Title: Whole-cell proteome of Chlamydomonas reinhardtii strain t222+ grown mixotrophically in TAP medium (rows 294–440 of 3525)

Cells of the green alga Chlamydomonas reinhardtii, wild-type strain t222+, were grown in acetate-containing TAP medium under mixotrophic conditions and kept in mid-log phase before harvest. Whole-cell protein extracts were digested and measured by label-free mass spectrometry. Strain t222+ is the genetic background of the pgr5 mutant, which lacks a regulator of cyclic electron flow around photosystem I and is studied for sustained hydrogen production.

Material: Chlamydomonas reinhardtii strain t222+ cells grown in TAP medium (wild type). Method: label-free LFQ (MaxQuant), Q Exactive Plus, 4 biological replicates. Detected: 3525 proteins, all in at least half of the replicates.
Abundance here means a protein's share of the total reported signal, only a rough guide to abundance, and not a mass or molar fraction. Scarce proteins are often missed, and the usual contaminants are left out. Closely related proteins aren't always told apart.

294. HCF136, Photosystem II stability/assembly factor HCF136___(1 of 1) PTHR32010:SF6 - PHOTOSYSTEM II STABILITY/ASSEMBLY FACTOR HCF136, CHLOROPLASTIC  690 ppm
295. FAP333, Flagellar Associated Protein 333___(1 of 2) PTHR11711:SF181 - ADP-RIBOSYLATION FACTOR A1F  690 ppm
296. NOP58, Nucleolar protein, Component of C/D snoRNPs___(1 of 1) K14565 - nucleolar protein 58 (NOP58)  690 ppm
297. DLD2, (1 of 1) PTHR22912//PTHR22912:SF142 - DISULFIDE OXIDOREDUCTASE // SUBFAMILY NOT NAMED  690 ppm
298. KAR1, 3-oxoacy-[acyl-carrier-protein] reductase___(1 of 1) PTHR24322//PTHR24322:SF619 - FAMILY NOT NAMED // 3-OXOACYL-[ACYL-CARRIER-PROTEIN] REDUCTASE, CHLOROPLASTIC  680 ppm
299. AGT1, Alanine-glyoxylate transaminase___(1 of 2) K00830 - alanine-glyoxylate transaminase / serine-glyoxylate transaminase / serine-pyruvate transaminase (AGXT)  680 ppm
300. DPA1, LL-diaminopimelate aminotransferase, putative___(1 of 1) K10206 - LL-diaminopimelate aminotransferase (E2.6.1.83)  680 ppm
301. RPL8, Cytosolic 80S ribosomal protein L8___(1 of 1) K02938 - large subunit ribosomal protein L8e (RP-L8e, RPL8)  680 ppm
302. SHMT3, Serine hydroxymethyltransferase___(1 of 3) 2.1.2.1 - Glycine hydroxymethyltransferase / Threonine aldolase  680 ppm
303. FEA1, Fe-assimilation protein___(1 of 2) PF07692 - Low iron-inducible periplasmic protein (Fea1)  670 ppm
304. ASA7, Mitochondrial F1F0 ATP synthase associated protein 7  670 ppm
305. SMT1, Sterol-C24-methyltransferase___(1 of 1) 2.1.1.143 - 24-methylenesterol C-methyltransferase / SMT(2)  670 ppm
306. atpE, ATP synthase epsilon chain, chloroplastic  670 ppm
307. PHC15, Pherophorin-chlamydomonas homolog 15___(1 of 70) PF12499 - Pherophorin (DUF3707)  660 ppm
308. ycf78, Uncharacterized membrane protein ycf78  660 ppm
309. RAN1, Ran-like small GTPase___(1 of 1) K07936 - GTP-binding nuclear protein Ran (RAN)  640 ppm
310. CHLRE_02g093650v5, (1 of 1) PTHR21496//PTHR21496:SF9 - FERREDOXIN-RELATED // SUBFAMILY NOT NAMED  640 ppm
311. AMYA2, Alpha-amylase___(1 of 1) PTHR10357//PTHR10357:SF118 - ALPHA-AMYLASE // ALPHA-AMYLASE 2-RELATED  640 ppm
312. FOX1, Multicopper ferroxidase___(1 of 2) K14735 - hephaestin (HEPH)  640 ppm
313. RPN1, 26S proteasome regulatory subunit___(1 of 1) K03028 - 26S proteasome regulatory subunit N1 (PSMD2, RPN1)  640 ppm
314. CHLRE_02g081250v5, //unknown protein//  640 ppm
315. OASTL4, O-acetylserine (Thiol)-lyase/cysteine synthase or Cysteine Synthase___(1 of 3) 2.5.1.47 - Cysteine synthase / OAS sulfhydrylase  630 ppm
316. GPM1, Phosphoglucomutase___(1 of 1) PTHR22573//PTHR22573:SF2 - PHOSPHOHEXOMUTASE FAMILY MEMBER // PHOSPHOGLUCOMUTASE  630 ppm
317. PREP1, Presequence protease___(1 of 1) PTHR11851:SF68 - PRESEQUENCE PROTEASE 1, CHLOROPLASTIC/MITOCHONDRIAL-RELATED  630 ppm
318. RPL34, Cytosolic 80S ribosomal protein L34___(1 of 1) K02915 - large subunit ribosomal protein L34e (RP-L34e, RPL34)  630 ppm
319. TSK1, Lysyl-tRNA synthetase___(1 of 1) PTHR22594//PTHR22594:SF35 - ASPARTYL/LYSYL-TRNA SYNTHETASE // LYSINE--TRNA LIGASE  620 ppm
320. CPN20, Chaperonin 20___(1 of 2) PTHR10772//PTHR10772:SF0 - 10 KDA HEAT SHOCK PROTEIN // 20 KDA CHAPERONIN, CHLOROPLASTIC  620 ppm
321. VIPP1, Vesicle inducing protein in plastids 1___(1 of 2) K03969 - phage shock protein A (pspA)  620 ppm
322. PGRL1, Proton-gradient related-like___(1 of 1) PTHR31032//PTHR31032:SF1 - FAMILY NOT NAMED // PGR5-LIKE PROTEIN 1A, CHLOROPLASTIC-RELATED  610 ppm
323. CHLRE_08g364800v5, (1 of 1) 6.3.5.3 - Phosphoribosylformylglycinamidine synthase / Phosphoribosylformylglycinamidine synthetase  610 ppm
324. PRPL9, Chloroplast ribosomal protein L9___(1 of 1) K02939 - large subunit ribosomal protein L9 (RP-L9, MRPL9, rplI)  610 ppm
325. HBD1, 3-hydroxybutyrate dehydrogenase___(1 of 1) PTHR24322:SF513 - PROTEIN DHS-2, ISOFORM A  600 ppm
326. ASD1, Aspartate semialdehyde dehydrogenase___(1 of 1) 1.2.1.11 - Aspartate-semialdehyde dehydrogenase / L-aspartate-beta-semialdehyde dehydrogenase  600 ppm
327. AOF3, Flavin-containing amine oxidase___(1 of 2) 5.4.99.9 - UDP-galactopyranose mutase  590 ppm
328. CHLRE_07g325736v5, (1 of 16) PF04755 - PAP_fibrillin (PAP_fibrillin)  590 ppm
329. PRPS20, Chloroplast ribosomal protein S2___(1 of 1) K02968 - small subunit ribosomal protein S20 (RP-S20, rpsT)  590 ppm
330. ALD5, Aldehyde dehydrogenase___(1 of 1) K00128 - aldehyde dehydrogenase (NAD+) (E1.2.1.3)  590 ppm
331. CHLRE_11g478800v5, //unknown protein//  580 ppm
332. EIF3A, Eukaryotic translation initiation factor 3, subunit A___(1 of 1) K03254 - translation initiation factor 3 subunit A (EIF3A)  580 ppm
333. HSP90B, Heat shock protein 90B___(1 of 1) PTHR11528:SF45 - ENDOPLASMIN HOMOLOG  580 ppm
334. CHLRE_09g388467v5, Similar to GDP dissociation inhibitor GDI1___(1 of 1) K17255 - Rab GDP dissociation inhibitor (GDI1_2)  580 ppm
335. PRPS1, Chloroplast Ribosomal Protein S1___(1 of 2) PTHR10724//PTHR10724:SF7 - S1 RNA-BINDING DOMAIN-CONTAINING PROTEIN 1 // RIBOSOMAL PROTEIN S1-RELATED  570 ppm
336. HSP70G, ER-located HSP110/SSE-like protein___(1 of 1) K09486 - hypoxia up-regulated 1 (HYOU1)  570 ppm
337. CHLI1, Magnesium chelatase subunit I, isoform 1___(1 of 2) PTHR32039//PTHR32039:SF9 - FAMILY NOT NAMED // MAGNESIUM-CHELATASE SUBUNIT CHLI-2, CHLOROPLASTIC  570 ppm
338. LEU3, Isopropylmalate dehydrogenase___(1 of 1) 1.1.1.85 - 3-isopropylmalate dehydrogenase / IMDH  570 ppm
339. CEP1, Cysteine endopeptidase___(1 of 1) K16292 - KDEL-tailed cysteine endopeptidase  570 ppm
340. ATPVE, Vacuolar ATP synthase subunit E___(1 of 1) K02150 - V-type H+-transporting ATPase subunit E (ATPeV1E, ATP6E)  570 ppm
341. CSP41B  570 ppm
342. RPL30, Cytosolic 80S ribosomal protein L30___(1 of 1) K02908 - large subunit ribosomal protein L30e (RP-L30e, RPL30)  560 ppm
343. FAP12, Lipase Domain Flagellar Associated Protein 12___(1 of 1) 3.1.1.34//3.1.1.79 - Lipoprotein lipase / Diglyceride lipase // Hormone-sensitive lipase / HSL  560 ppm
344. PRPL15, Chloroplast ribosomal protein L15___(1 of 1) PTHR12934//PTHR12934:SF11 - 50S RIBOSOMAL PROTEIN L15 // 50S RIBOSOMAL PROTEIN L15, CHLOROPLASTIC  560 ppm
345. ATP5, Mitochondrial ATP synthase subunit 5, OSCP subunit___(1 of 1) K02137 - F-type H+-transporting ATPase subunit O (ATPeF0O, ATP5O, ATP5)  550 ppm
346. EIF3B, Eukaryotic translation initiation factor 3, subunit B___(1 of 1) K03253 - translation initiation factor 3 subunit B (EIF3B)  550 ppm
347. CHLRE_09g401886v5, (1 of 1) 1.11.1.5 - Cytochrome-c peroxidase  550 ppm
348. PRPL28, Chloroplast ribosomal protein L28, imported to chloroplast___(1 of 1) PTHR13528//PTHR13528:SF5 - 39S RIBOSOMAL PROTEIN L28, MITOCHONDRIAL // SUBFAMILY NOT NAMED  550 ppm
349. FUM1, Fumarate hydratase___(1 of 1) 5.3.2.2 - Oxaloacetate tautomerase / Oxaloacetate keto--enol tautomerase  540 ppm
350. UXS1, UDP-glucuronic acid decarboxylase for UDP-Xylose synthesis___(1 of 1) 4.1.1.35 - UDP-glucuronate decarboxylase / UDP-glucuronic acid decarboxylase  540 ppm
351. CHLRE_13g566650v5, (1 of 1) PTHR24096:SF134 - LONG CHAIN ACYL-COA SYNTHETASE 2  540 ppm
352. FAP204, Flagellar Associated Protein 204___(1 of 1) PTHR23305//PTHR23305:SF11 - GTP-BINDING PROTEIN-RELATED // OBG-LIKE ATPASE 1  540 ppm
353. ACC1, Acetyl-CoA carboxylase___(1 of 1) K01962 - acetyl-CoA carboxylase carboxyl transferase subunit alpha (accA)  540 ppm
354. CHLRE_05g245950v5, Dynamin-related GTPase  530 ppm
355. PRPL19, Chloroplast ribosomal protein L19___(1 of 2) PTHR15680 - RIBOSOMAL PROTEIN L19  520 ppm
356. PRPL10, Chloroplast ribosomal protein L1___(1 of 1) K02864 - large subunit ribosomal protein L10 (RP-L10, MRPL10, rplJ)  520 ppm
357. LEU2, Isopropylmalate synthase___(1 of 1) 2.3.3.13 - 2-isopropylmalate synthase / Isopropylmalate synthetase  520 ppm
358. FAP355, Histone-like Flagellar Associated protein___(1 of 1) PF00216 - Bacterial DNA-binding protein (Bac_DNA_binding)  520 ppm
359. Cre02.g073550.t1.2, Nucleosome assembly protein___(1 of 1) PTHR11875//PTHR11875:SF7 - TESTIS-SPECIFIC Y-ENCODED PROTEIN // AT14585P-RELATED  510 ppm
360. CGL93, Uncharacterized protein  510 ppm
361. HEL47, DEAD box ATP-dependent RNA helicase___(1 of 1) PTHR24031:SF235 - DEAD-BOX ATP-DEPENDENT RNA HELICASE 37-RELATED  510 ppm
362. PBGD1, Porphobilinogen deaminase___(1 of 2) 2.5.1.61 - Hydroxymethylbilane synthase / Uroporphyrinogen synthetase  510 ppm
363. DXS1, 1-deoxy-D-xylulose 5-phosphate synthase, chloroplast precursor___(1 of 1) 2.2.1.7 - 1-deoxy-D-xylulose-5-phosphate synthase / DXP-synthase  500 ppm
364. PRPL4, Chloroplast ribosomal protein L4___(1 of 1) PTHR10746//PTHR10746:SF10 - 50S RIBOSOMAL PROTEIN L4 // 50S RIBOSOMAL PROTEIN L4, CHLOROPLASTIC  500 ppm
365. SDH2, Iron-sulfur subunit of mitochondrial succinate dehydrogenase___(1 of 1) K00235 - succinate dehydrogenase (ubiquinone) iron-sulfur subunit (SDHB, SDH2)  500 ppm
366. CHLRE_16g690431v5, (1 of 1) 1.3.99.34 - Transferred entry: 1.3.7.11  500 ppm
367. GND1, 6-phosphogluconate dehydrogenase, decarboxylating___(1 of 1) 1.1.1.44  500 ppm
368. TPIC1, Triose phosphate isomerase___(1 of 1) 5.3.1.1 - Triose-phosphate isomerase / Triosephosphate mutase  500 ppm
369. COX90, Mitochondrial cytochrome c oxidase subunit  500 ppm
370. COPG1, Gamma subunit of COP-I complex___(1 of 1) K17267 - coatomer protein complex, subunit gamma (COPG)  490 ppm
371. PYR5, Uridine 5- monophosphate synthase___(1 of 1) 2.4.2.10 - Orotate phosphoribosyltransferase / Orotidylic acid phosphorylase  490 ppm
372. CHLRE_07g344550v5, (1 of 3) 1.1.1.95 - Phosphoglycerate dehydrogenase / Phosphoglyceric acid dehydrogenase  490 ppm
373. PSAL, Photosystem I reaction center subunit L___(1 of 1) K02699 - photosystem I subunit XI (psaL)  490 ppm
374. CGL105, Long-chain-fatty-acid--CoA ligase  490 ppm
375. PMA2, P-type ATPase/cation transporter, plasma membrane___(1 of 3) K01535 - H+-transporting ATPase (E3.6.3.6)  490 ppm
376. ALS1, Acetolactate synthase, large subunit___(1 of 1) K01652 - acetolactate synthase I/II/III large subunit (E2.2.1.6L, ilvB, ilvG, ilvI)  480 ppm
377. ALAD, Delta-aminolevulinic acid dehydratase___(1 of 1) 4.2.1.24 - Porphobilinogen synthase / Delta-aminolevulinic acid dehydratase  480 ppm
378. PDI2, Protein disulfide isomerase___(1 of 1) PTHR18929:SF87 - PROTEIN C03H12.1, ISOFORM A  480 ppm
379. MET16, Adenylylphosphosulfate reductase___(1 of 1) 1.8.99.2 - Adenylyl-sulfate reductase  480 ppm
380. SCLB1, Succinate-CoA ligase beta chain___(1 of 1) K01900 - succinyl-CoA synthetase beta subunit (LSC2)  480 ppm
381. CHLRE_16g696000v5, Uncharacterized protein  480 ppm
382. DLE2, Caltractin  470 ppm
383. COX2B, Mitochondrial cytochrome c oxidase subunit II, protein IIb of split subunit___(1 of 1) K02261 - cytochrome c oxidase subunit 2 (COX2)  470 ppm
384. CHLRE_10g429100v5, (1 of 1) PTHR11451//PTHR11451:SF21 - TRNA SYNTHETASE-RELATED // BIFUNCTIONAL GLUTAMATE/PROLINE--TRNA LIGASE  470 ppm
385. ATS1, ATP-sulfurylase___(1 of 2) 2.7.7.4 - Sulfate adenylyltransferase / Sulfurylase  470 ppm
386. TEF14, Thylakoid lumenal protein___(1 of 1) PTHR35742//PTHR35742:SF1 - FAMILY NOT NAMED // THYLAKOID LUMENAL 16.5 KDA PROTEIN, CHLOROPLASTIC  470 ppm
387. PSAE, Photosystem I reaction center subunit IV, chloroplastic  470 ppm
388. CHLRE_43g760497v5, (1 of 1) PTHR11638//PTHR11638:SF96 - ATP-DEPENDENT CLP PROTEASE // SUBFAMILY NOT NAMED  470 ppm
389. PRPL24, Chloroplast ribosomal protein L24___(1 of 1) PTHR12903:SF1 - 50S RIBOSOMAL PROTEIN L24, CHLOROPLASTIC  470 ppm
390. FAP310, Flagellar Associated Protein 310  460 ppm
391. HSP90C, Heat shock protein 90C___(1 of 1) PTHR11528//PTHR11528:SF54 - HEAT SHOCK PROTEIN 90 // ENDOPLASMIN-LIKE PROTEIN-RELATED  460 ppm
392. RPL32, Cytosolic 80S ribosomal protein L32___(1 of 1) K02912 - large subunit ribosomal protein L32e (RP-L32e, RPL32)  460 ppm
393. CHLRE_11g481126v5, (1 of 1) PTHR19370:SF90 - NADH-CYTOCHROME B5 REDUCTASE 2  460 ppm
394. CHLRE_03g143887v5, Arginyl-tRNA Synthetase___(1 of 1) 6.1.1.19 - Arginine--tRNA ligase / Arginyl-tRNA synthetase  460 ppm
395. FAP, Fatty acid photodecarboxylase, chloroplastic  460 ppm
396. PDC2, Pyruvate dehydrogenase, E1 component, alpha subunit___(1 of 1) PTHR11516:SF25 - PYRUVATE DEHYDROGENASE E1 COMPONENT SUBUNIT ALPHA-3, CHLOROPLASTIC  460 ppm
397. RPS15, Cytosolic 80S ribosomal protein S15___(1 of 1) K02958 - small subunit ribosomal protein S15e (RP-S15e, RPS15)  460 ppm
398. TSD2, Aspartyl-tRNA synthetase___(1 of 1) PTHR22594//PTHR22594:SF33 - ASPARTYL/LYSYL-TRNA SYNTHETASE // ASPARTATE--TRNA LIGASE, CYTOPLASMIC  460 ppm
399. CHLRE_06g278148v5, (1 of 2) K18121 - glyoxylate/succinic semialdehyde reductase (GLYR)  450 ppm
400. HPR1, Hydroxypyruvate reductase___(1 of 1) 1.1.1.29 - Glycerate dehydrogenase / Hydroxypyruvate reductase  450 ppm
401. CHLRE_10g456050v5, AGG3 Paralog___(1 of 4) K03809 - NAD(P)H dehydrogenase (quinone) (wrbA)  450 ppm
402. CHLRE_01g001100v5, //unknown protein//  450 ppm
403. ADK3, Adenylate kinase___(1 of 1) PTHR23359:SF72 - ADENYLATE KINASE FAMILY PROTEIN  450 ppm
404. RPL35A, Cytosolic 80S ribosomal protein L35a___(1 of 1) K02917 - large subunit ribosomal protein L35Ae (RP-L35Ae, RPL35A)  450 ppm
405. GME, GDP-D-mannose 3,5-epimerase___(1 of 1) 5.1.3.18 - GDP-mannose 3,5-epimerase  450 ppm
406. TEF30, conserved expressed protein, SHOOT1 homolog___(1 of 2) PTHR17130//PTHR17130:SF24 - MITOCHONDRIAL OUTER MEMBRANE PROTEIN 25 // GAN  440 ppm
407. COPB1, Beta subunit of COP-I complex___(1 of 1) K17301 - coatomer, subunit beta (COPB1, SEC26)  440 ppm
408. PRPL17, Chloroplast ribosomal protein L17___(1 of 1) PTHR14413//PTHR14413:SF17 - RIBOSOMAL PROTEIN L17 // SUBFAMILY NOT NAMED  440 ppm
409. CPK3, Carbohydrate/purine kinase and Flagellar Associated Protein___(1 of 1) K00856 - adenosine kinase (E2.7.1.20, ADK)  440 ppm
410. PGI1, Phosphoglucose isomerase___(1 of 1) 5.3.1.9 - Glucose-6-phosphate isomerase / Phosphosaccharomutase  440 ppm
411. PRPL29, Putative chloroplast ribosomal protein L29  430 ppm
412. ATPVG, Vacuolar ATP synthase subunit G___(1 of 1) K02152 - V-type H+-transporting ATPase subunit G (ATPeV1G, ATP6G)  430 ppm
413. GUA1, GMP synthetase___(1 of 1) 6.3.5.2 - GMP synthase (glutamine-hydrolyzing) / GMP synthetase (glutamine-hydrolyzing)  430 ppm
414. CSP41A  430 ppm
415. MDY3, NAD-dependent malate dehydrogenase___(1 of 1) K00025 - malate dehydrogenase (MDH1)  430 ppm
416. PRPL18, Chloroplast ribosomal protein L18___(1 of 1) K02881 - large subunit ribosomal protein L18 (RP-L18, MRPL18, rplR)  420 ppm
417. PRPS16, Chloroplast ribosomal protein S16___(1 of 1) K02959 - small subunit ribosomal protein S16 (RP-S16, MRPS16, rpsP)  420 ppm
418. RPS26, Cytosolic 80S ribosomal protein S26___(1 of 1) K02976 - small subunit ribosomal protein S26e (RP-S26e, RPS26)  420 ppm
419. CLPB3, ClpB chaperone, Hsp100 family___(1 of 1) PTHR11638//PTHR11638:SF121 - ATP-DEPENDENT CLP PROTEASE // CHAPERONE PROTEIN CLPB3, CHLOROPLASTIC  420 ppm
420. CHLRE_12g537581v5, (1 of 1) 3.5.4.10 - IMP cyclohydrolase / Inosinicase  420 ppm
421. CHLRE_09g388726v5, (1 of 1) 3.1.3.32 - Polynucleotide 3-phosphatase / 2(3)-polynucleotidase  420 ppm
422. TAL2, Putative transaldolase, plastid form___(1 of 1) PTHR10683//PTHR10683:SF10 - TRANSALDOLASE // TRANSALDOLASE-LIKE PROTEIN  420 ppm
423. HON1, Histone H1___(1 of 3) K11275 - histone H1/5 (H1_5)  420 ppm
424. GP1, Vegetative cell wall protein gp1  410 ppm
425. APX1, ascorbate peroxidase___(1 of 1) PTHR31356//PTHR31356:SF1 - FAMILY NOT NAMED // L-ASCORBATE PEROXIDASE S, CHLOROPLASTIC/MITOCHONDRIAL-RELATED  410 ppm
426. EIF3D, Eukaryotic translation initiation factor 3, subunit D___(1 of 1) K03251 - translation initiation factor 3 subunit D (EIF3D)  410 ppm
427. PSAN, Photosystem I reaction center subunit N___(1 of 1) K02701 - photosystem I subunit PsaN (psaN)  410 ppm
428. PGL1, 6-phosphogluconolactonase___(1 of 2) 3.1.1.31 - 6-phosphogluconolactonase  410 ppm
429. petC, Cytochrome b6-f complex iron-sulfur subunit, chloroplastic  410 ppm
430. ALS2, Acetolactate synthase, small subunit___(1 of 1) K01653 - acetolactate synthase I/III small subunit (E2.2.1.6S, ilvH, ilvN)  410 ppm
431. FAP224, Flagellar Associated Protein 224___(1 of 1) PTHR14208 - BASIC LEUCINE ZIPPER AND W2 DOMAIN-CONTAINING PROTEIN  410 ppm
432. CGS1, Cystathionine gamma-synthase___(1 of 1) 2.5.1.48 - Cystathionine gamma-synthase / O-succinylhomoserine synthetase  410 ppm
433. FER1, Pre-apoferritin___(1 of 2) K00522 - ferritin heavy chain (FTH1)  400 ppm
434. RPS29, Cytosolic 80S ribosomal protein S29___(1 of 1) K02980 - small subunit ribosomal protein S29e (RP-S29e, RPS29)  400 ppm
435. CHLRE_03g194350v5, //unknown protein//  400 ppm
436. TST1, Threonyl-tRNA synthetase___(1 of 1) PTHR11451:SF5 - THREONINE--TRNA LIGASE 1, CYTOPLASMIC-RELATED  400 ppm
437. ASN1, Asparagine synthase___(1 of 1) K01953 - asparagine synthase (glutamine-hydrolysing) (asnB, ASNS)  400 ppm
438. LEU1, Isopropylmalate dehydratase, large subunit___(1 of 1) K01703 - 3-isopropylmalate/(R)-2-methylmalate dehydratase large subunit (leuC)  400 ppm
439. HEL23, Cytoplasmic DExD/H-box RNA helicase___(1 of 1) K12614 - ATP-dependent RNA helicase DDX6/DHH1 (DDX6, RCK, DHH1)  400 ppm
440. SIR4, Ferredoxin-sulfite reductase___(1 of 2) 1.8.7.1 - Assimilatory sulfite reductase (ferredoxin) / Sulfite reductase (ferredoxin)  400 ppm